## Hexim1, Hexamethylene bis-acetamide inducible 1 in Cricetulus griseus [G3HLM6]

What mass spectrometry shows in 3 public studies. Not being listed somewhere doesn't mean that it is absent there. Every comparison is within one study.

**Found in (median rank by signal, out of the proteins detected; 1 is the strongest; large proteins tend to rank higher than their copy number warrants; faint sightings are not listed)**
CHO cells — #490 of 1100 (1 study)
CHO-K1 cells — #1800 of 5000 (2 studies, 1500 to 2200)
CHO-K1GS cells — #2500 of 4700 (1 study)

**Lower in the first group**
CHO DP-12 cells in fed-batch suspension culture, day 8 | concentrated feed (hyperosmolality) vs control medium addition, day 8 | 2.1x (n=4)
non-antibody-producing CHO-K1GS cells grown in shake-flask culture | stationary phase (168 h) vs exponential growth phase (96 h) | 1.6x (n=4)